STARD7 knockdown versus control shRNA in human MCF7 breast cancer cells (rows 1–243 of 1462)

STARD7 is a START-domain lipid transfer protein that moves phosphatidylcholine from the endoplasmic reticulum to mitochondria and is needed for normal mitochondrial function. Its expression is raised in breast cancer. MCF7 cells, an estrogen receptor-positive breast cancer line, were transduced with lentiviral shRNAs against STARD7 or a non-targeting control and selected with puromycin for five days. Whole-cell proteomes were then compared.

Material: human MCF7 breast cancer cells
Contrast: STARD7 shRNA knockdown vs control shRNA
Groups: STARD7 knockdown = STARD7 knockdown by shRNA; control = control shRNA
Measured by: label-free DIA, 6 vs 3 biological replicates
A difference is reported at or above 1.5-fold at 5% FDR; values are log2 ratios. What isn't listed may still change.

Of 5843 proteins compared, 701 were higher and 761 lower in “STARD7 knockdown” than in “control”.

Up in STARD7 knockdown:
Gene name,Name,Log2 fold change,Same direction in
CACFD1,Calcium channel flower homolog,+3.1,6/6
RFTN1,Raftlin,+2.9,6/6
PCDH1,Protocadherin-1,+2.2,6/6
LZTFL1,Leucine zipper transcription factor-like protein 1,+2.2,6/6
ADCY5,Adenylate cyclase type 5,+2.2,6/6
NAPB,Beta-soluble NSF attachment protein,+2.1,6/6
BNIP3L,BCL2/adenovirus E1B 19 kDa protein-interacting protein 3-like,+2.1,6/6
UNC93B1,Protein unc-93 homolog B1,+2.1,6/6
HMOX1,Heme oxygenase 1,+2.1,6/6
ZFYVE27,Protrudin,+2.0,6/6
BASP1,Brain acid soluble protein 1,+1.9,6/6
TRIM36,E3 ubiquitin-protein ligase TRIM36,+1.9,6/6
RPS6KA5,Ribosomal protein S6 kinase alpha-5,+1.8,6/6
ZC3H6,Zinc finger CCCH domain-containing protein 6,+1.8,6/6
AUH,"Methylglutaconyl-CoA hydratase, mitochondrial",+1.8,6/6
DHRS2,"Dehydrogenase/reductase SDR family member 2, mitochondrial",+1.8,6/6
PBXIP1,Pre-B-cell leukemia transcription factor-interacting protein 1,+1.7,6/6
LYPD3,Ly6/PLAUR domain-containing protein 3,+1.7,6/6
SORL1,Sortilin-related receptor,+1.7,6/6
LMCD1,LIM and cysteine-rich domains protein 1,+1.7,6/6
REEP1,Receptor expression-enhancing protein 1,+1.7,6/6
ATP13A3,Polyamine-transporting ATPase 13A3,+1.7,6/6
LMBRD2,G-protein coupled receptor-associated protein LMBRD2,+1.7,6/6
ZNF467,Zinc finger protein 467,+1.6,6/6
NCEH1,Neutral cholesterol ester hydrolase 1,+1.6,6/6
DIP2A,Disco-interacting protein 2 homolog A,+1.6,6/6
LRP11,Low-density lipoprotein receptor-related protein 11,+1.6,6/6
IDUA,Alpha-L-iduronidase,+1.6,6/6
SMPD1,Sphingomyelin phosphodiesterase,+1.6,6/6
PGM1,Phosphoglucomutase-1,+1.6,6/6
AP3S2/ARPIN,AP-3 complex subunit sigma-2,+1.5,6/6
PHPT1,14 kDa phosphohistidine phosphatase,+1.5,6/6
UVSSA,UV-stimulated scaffold protein A,+1.5,6/6
VAMP2,Vesicle-associated membrane protein 2,+1.5,6/6
ACADS,"Short-chain specific acyl-CoA dehydrogenase, mitochondrial",+1.5,6/6
TOM1,Target of Myb1 membrane trafficking protein,+1.5,6/6
SUSD2,Sushi domain-containing protein 2,+1.4,6/6
CLMN,Calmin,+1.4,6/6
PLXNA3,Plexin-A3,+1.4,6/6
NDRG1,Protein NDRG1,+1.4,6/6
KLC4,Kinesin light chain 4,+1.4,6/6
FAM98C,Protein FAM98C,+1.4,6/6
ANXA9,Annexin A9,+1.4,6/6
ENGASE,Cytosolic endo-beta-N-acetylglucosaminidase,+1.4,6/6
RIOX2,Ribosomal oxygenase 2,+1.4,6/6
PEX11B,Peroxisomal membrane protein 11B,+1.4,6/6
S100P,Protein S100-P,+1.4,6/6
MB,Myoglobin,+1.4,6/6
POLB,DNA polymerase beta,+1.4,6/6
CTBS,Di-N-acetylchitobiase,+1.4,6/6
LANCL1,Glutathione S-transferase LANCL1,+1.4,6/6
DHRS1,Dehydrogenase/reductase SDR family member 1,+1.4,6/6
ULBP2,UL16-binding protein 2,+1.4,6/6
HAGH,"Hydroxyacylglutathione hydrolase, mitochondrial",+1.3,6/6
ATP2A3,Sarcoplasmic/endoplasmic reticulum calcium ATPase 3,+1.3,6/6
CPQ,Carboxypeptidase Q,+1.3,6/6
EVI5L,EVI5-like protein,+1.3,6/6
TAX1BP1,Tax1-binding protein 1,+1.3,6/6
RHBDF1,Inactive rhomboid protein 1,+1.3,6/6
SELENOS,Selenoprotein S,+1.3,6/6
GGT7,Glutathione hydrolase 7,+1.3,6/6
FAAH,Fatty-acid amide hydrolase 1,+1.3,6/6
SHROOM2,Protein Shroom2,+1.3,6/6
LIPT2,"Octanoyl-[acyl-carrier-protein]:protein N-octanoyltransferase LIPT2, mitochondrial",+1.3,6/6
RP2,Protein XRP2,+1.3,6/6
CAST,Calpastatin,+1.3,6/6
GALNS,N-acetylgalactosamine-6-sulfatase,+1.3,6/6
KCNN4,Intermediate conductance calcium-activated potassium channel protein 4,+1.3,6/6
EFNB2,Ephrin-B2,+1.3,6/6
EGFL7,Epidermal growth factor-like protein 7,+1.3,6/6
NUDT14,Uridine diphosphate glucose pyrophosphatase NUDT14,+1.3,6/6
CD55,Complement decay-accelerating factor,+1.3,6/6
SYT7,Synaptotagmin-7,+1.3,6/6
CNST,Consortin,+1.3,6/6
DIP2C,Disco-interacting protein 2 homolog C,+1.3,6/6
ACOX3,Peroxisomal acyl-coenzyme A oxidase 3,+1.3,6/6
CNP,"2',3'-cyclic-nucleotide 3'-phosphodiesterase",+1.3,6/6
ARSD,Arylsulfatase D,+1.2,6/6
ELAPOR2,Endosome/lysosome-associated apoptosis and autophagy regulator family member 2,+1.2,6/6
ACAD8,"Isobutyryl-CoA dehydrogenase, mitochondrial",+1.2,6/6
OGFOD3,2-oxoglutarate and iron-dependent oxygenase domain-containing protein 3,+1.2,6/6
DYRK1B,Dual specificity tyrosine-phosphorylation-regulated kinase 1B,+1.2,6/6
ALG9,"Alpha-1,2-mannosyltransferase ALG9",+1.2,6/6
ATP1A3,Sodium/potassium-transporting ATPase subunit alpha-3,+1.2,6/6
FCHSD1,F-BAR and double SH3 domains protein 1,+1.2,6/6
SGSM3,Small G protein signaling modulator 3,+1.2,6/6
SFT2D3,Vesicle transport protein SFT2C,+1.2,6/6
IMPA1,Inositol monophosphatase 1,+1.2,6/6
PPCS,Phosphopantothenate--cysteine ligase,+1.2,6/6
TTC9,Tetratricopeptide repeat protein 9A,+1.2,6/6
EEA1,Early endosome antigen 1,+1.2,6/6
CARHSP1,Calcium-regulated heat-stable protein 1,+1.2,6/6
CRELD1,Protein disulfide isomerase CRELD1,+1.2,6/6
ZNHIT2,Zinc finger HIT domain-containing protein 2,+1.2,6/6
PEBP1,Phosphatidylethanolamine-binding protein 1,+1.2,6/6
FAM234B,Protein FAM234B,+1.2,6/6

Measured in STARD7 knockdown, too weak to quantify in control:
Gene name,Protein name,Replicates detected
TPCN2,Two pore channel protein 2,6/6
ECHDC2,"Enoyl-CoA hydratase domain-containing protein 2, mitochondrial",6/6
EML1,Echinoderm microtubule-associated protein-like 1,6/6
FICD,Protein adenylyltransferase FICD,6/6
ATP6V0A4,V-type proton ATPase 116 kDa subunit a 4,6/6
LURAP1L,Leucine rich adaptor protein 1-like,5/6
GRAMD2B,GRAM domain-containing protein 2B,5/6
BDKRB2,B2 bradykinin receptor,5/6
SLC39A11,Zinc transporter ZIP11,5/6
RAB11FIP3,Rab11 family-interacting protein 3,6/6
MAN1B1,"Endoplasmic reticulum mannosyl-oligosaccharide 1,2-alpha-mannosidase",5/6
OTUD5,OTU domain-containing protein 5,6/6
CUTC,Copper homeostasis protein cutC homolog,6/6
NRBP2,Nuclear receptor-binding protein 2,6/6
EZH1,Histone-lysine N-methyltransferase EZH1,6/6
PPFIBP2,Liprin-beta-2,5/6
REXO2,"Oligoribonuclease, mitochondrial",6/6

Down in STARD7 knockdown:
Gene,Name,Log2 fold change,Same direction in
NECTIN1,Nectin-1,-3.1,3/3
CCNB1,G2/mitotic-specific cyclin-B1,-2.9,2/2
RBPMS,RNA-binding protein with multiple splicing,-2.9,6/6
KIF22,Kinesin-like protein KIF22,-2.8,6/6
CDT1,DNA replication factor Cdt1,-2.8,5/5
TPX2,Targeting protein for Xklp2,-2.7,6/6
C15orf39,Uncharacterized protein C15orf39,-2.7,5/5
FAM83D,Protein FAM83D,-2.7,6/6
AURKB,Aurora kinase B,-2.6,6/6
PRKAR1B,cAMP-dependent protein kinase type I-beta regulatory subunit,-2.6,5/5
PCLAF,PCNA-associated factor,-2.5,6/6
KIF11,Kinesin-like protein KIF11,-2.5,6/6
CKS1B,Cyclin-dependent kinases regulatory subunit 1,-2.5,6/6
CDCA8,Borealin,-2.4,2/2
CDCA5,Sororin,-2.4,6/6
MOV10,Helicase MOV-10,-2.4,6/6
TOP2A,DNA topoisomerase 2-alpha,-2.4,6/6
TACC3,Transforming acidic coiled-coil-containing protein 3,-2.3,3/3
ST8SIA4,"CMP-N-acetylneuraminate-poly-alpha-2,8-sialyltransferase",-2.3,3/3
KIF2C,Kinesin-like protein KIF2C,-2.3,6/6
CDK1,Cyclin-dependent kinase 1,-2.3,6/6
MKI67,Proliferation marker protein Ki-67,-2.2,6/6
CA12,Carbonic anhydrase 12,-2.2,6/6
ANLN,Anillin,-2.2,6/6
PBK,Lymphokine-activated killer T-cell-originated protein kinase,-2.2,6/6
TMEM64,Transmembrane protein 64,-2.2,3/3
C6orf132,Uncharacterized protein C6orf132,-2.2,6/6
SLBP,Histone RNA hairpin-binding protein,-2.2,6/6
TK1,"Thymidine kinase, cytosolic",-2.1,6/6
MARCKSL1,MARCKS-related protein,-2.1,6/6
CGAS,Cyclic GMP-AMP synthase,-2.1,6/6
HELLS,Lymphoid-specific helicase,-2.1,6/6
GPRIN1,G protein-regulated inducer of neurite outgrowth 1,-2.1,6/6
CKS2,Cyclin-dependent kinases regulatory subunit 2,-2.1,6/6
RPS6KB2,Ribosomal protein S6 kinase beta-2,-2.1,6/6
MBD4,Methyl-CpG-binding domain protein 4,-2.0,2/2
KIFC1,Kinesin-like protein KIFC1,-2.0,6/6
MDC1,Mediator of DNA damage checkpoint protein 1,-2.0,5/5
GATA3,Trans-acting T-cell-specific transcription factor GATA-3,-2.0,6/6
RMI2,RecQ-mediated genome instability protein 2,-2.0,3/3
TOPBP1,DNA topoisomerase 2-binding protein 1,-2.0,6/6
PAK4,Serine/threonine-protein kinase PAK 4,-1.9,6/6
RACGAP1,Rac GTPase-activating protein 1,-1.9,6/6
NOTCH2,Neurogenic locus notch homolog protein 2,-1.9,6/6
PPFIBP1,Liprin-beta-1,-1.9,6/6
RRM2,Ribonucleoside-diphosphate reductase subunit M2,-1.9,5/5
FADS1,Acyl-CoA (8-3)-desaturase,-1.9,2/2
ATN1,Atrophin-1,-1.9,2/2
PLXDC2,Plexin domain-containing protein 2,-1.9,6/6
CEP170B,Centrosomal protein of 170 kDa protein B,-1.9,6/6
MUC5AC,Mucin-5AC,-1.8,6/6
ZC3H7B,Zinc finger CCCH domain-containing protein 7B,-1.8,6/6
WWP1,NEDD4-like E3 ubiquitin-protein ligase WWP1,-1.8,5/5
KIF1C,Kinesin-like protein KIF1C,-1.8,6/6
UHRF1,E3 ubiquitin-protein ligase UHRF1,-1.8,6/6
TANC2,Protein TANC2,-1.8,6/6
MTCL2,Microtubule cross-linking factor 2,-1.8,3/3
TRPS1,Zinc finger transcription factor Trps1,-1.8,6/6
PMEPA1,Protein TMEPAI,-1.8,6/6
PKMYT1,Membrane-associated tyrosine- and threonine-specific cdc2-inhibitory kinase,-1.8,6/6
PRR12,Proline-rich protein 12,-1.8,6/6
KANK2,KN motif and ankyrin repeat domain-containing protein 2,-1.8,4/4
EEIG1,Early estrogen-induced gene 1 protein,-1.7,6/6
SH3GL1,Endophilin-A2,-1.7,6/6
HJURP,Holliday junction recognition protein,-1.7,5/5
SCARB1,Scavenger receptor class B member 1,-1.7,6/6
L1RE1,LINE-1 retrotransposable element ORF1 protein,-1.7,6/6
TET2,Methylcytosine dioxygenase TET2,-1.7,6/6
NCOR2,Nuclear receptor corepressor 2,-1.7,6/6
INCENP,Inner centromere protein,-1.7,6/6
PXDN,Peroxidasin homolog,-1.7,6/6
SNAPC2,snRNA-activating protein complex subunit 2,-1.7,5/5
LIN54,Protein lin-54 homolog,-1.7,2/2
CLPTM1,Putative lipid scramblase CLPTM1,-1.7,6/6
KIDINS220,Kinase D-interacting substrate of 220 kDa,-1.7,6/6
SLC5A6,Sodium-dependent multivitamin transporter,-1.6,6/6
SAMD1,Sterile alpha motif domain-containing protein 1,-1.6,6/6
PRR36,Proline-rich protein 36,-1.6,3/3
UBE2S,Ubiquitin-conjugating enzyme E2 S,-1.6,3/3
FTL,Ferritin light chain,-1.6,3/3
BCKDK,Branched-chain alpha-ketoacid dehydrogenase kinase,-1.6,6/6
PATZ1,"POZ-, AT hook-, and zinc finger-containing protein 1",-1.6,6/6
GPC4,Glypican-4,-1.6,4/4
POU2F1,"POU domain, class 2, transcription factor 1",-1.6,6/6
SRCAP,Helicase SRCAP,-1.6,6/6
PRRC2C,Protein PRRC2C,-1.6,6/6
CSNK1E,Casein kinase I isoform epsilon,-1.6,4/4
NAA40,N-alpha-acetyltransferase 40,-1.6,5/5
RHBDF2,Inactive rhomboid protein 2,-1.5,5/5
SS18L1,Calcium-responsive transactivator,-1.5,6/6
FIGNL1,Fidgetin-like protein 1,-1.5,5/5
RPL22L1,Ribosomal protein eL22-like,-1.5,6/6
RAVER1,Ribonucleoprotein PTB-binding 1,-1.5,6/6
MKRN2,E3 ubiquitin-protein ligase makorin-2,-1.5,6/6
BICRA,BRD4-interacting chromatin-remodeling complex-associated protein,-1.5,6/6
TPRN,Taperin,-1.5,6/6

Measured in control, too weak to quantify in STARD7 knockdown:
Symbol,Protein,Replicates detected
VGF,Neurosecretory protein VGF,3/3
CBFA2T3,Protein CBFA2T3,3/3
TGFB2,Transforming growth factor beta-2 proprotein,3/3
CCND1,G1/S-specific cyclin-D1,3/3
GTSE1,G2 and S phase-expressed protein 1,3/3
RASGRP1,RAS guanyl-releasing protein 1,3/3
STARD7,"StAR-related lipid transfer protein 7, mitochondrial",3/3
PDSS1,All trans-polyprenyl-diphosphate synthase PDSS1,3/3
SHCBP1,SHC SH2 domain-binding protein 1,3/3
DNMT3B,DNA (cytosine-5)-methyltransferase 3B,3/3
KIF18B,Kinesin-like protein KIF18B,3/3
CCN1,CCN family member 1,3/3
ZFP36L2,mRNA decay activator protein ZFP36L2,3/3
SKA3,Spindle and kinetochore-associated protein 3,3/3
AEBP2,Zinc finger protein AEBP2,3/3
RUNX2,Runt-related transcription factor 2,3/3
TYMS,Thymidylate synthase,3/3
NDC80,Kinetochore protein NDC80 homolog,3/3
FBRSL1,Fibrosin-1-like protein,3/3
CBX2,Chromobox protein homolog 2,3/3
CENPF,Centromere protein F,3/3
CCNA2,Cyclin-A2,3/3
SLC25A39,Mitochondrial glutathione transporter SLC25A39,3/3
MTFR2,Mitochondrial fission regulator 2,3/3
PLK1,Serine/threonine-protein kinase PLK1,3/3
PKN3,Serine/threonine-protein kinase N3,3/3
CARMIL2,"Capping protein, Arp2/3 and myosin-I linker protein 2",3/3
IGFBP4,Insulin-like growth factor-binding protein 4,3/3
ASH1L,Histone-lysine N-methyltransferase ASH1L,3/3
SREBF2,Sterol regulatory element-binding protein 2,3/3
GOLGA8IP,Putative golgin subfamily A member 8I,3/3
REXO1,RNA exonuclease 1 homolog,3/3
QSER1,Glutamine and serine-rich protein 1,3/3
KIF5C,Kinesin heavy chain isoform 5C,3/3

The falling proteins are dominated by the mitotic and DNA replication machinery: cyclin B1, CDK1, Aurora B, TPX2, TOP2A, Ki-67 and CDT1 drop several-fold, and cyclin D1 and cyclin A2 were not detected after knockdown. This is consistent with a cell-cycle arrest, so many of these decreases probably reflect fewer cycling cells rather than direct effects of STARD7. Among the rising proteins are lysosomal enzymes such as alpha-L-iduronidase and acid sphingomyelinase, as well as the mitophagy receptor BNIP3L and heme oxygenase 1.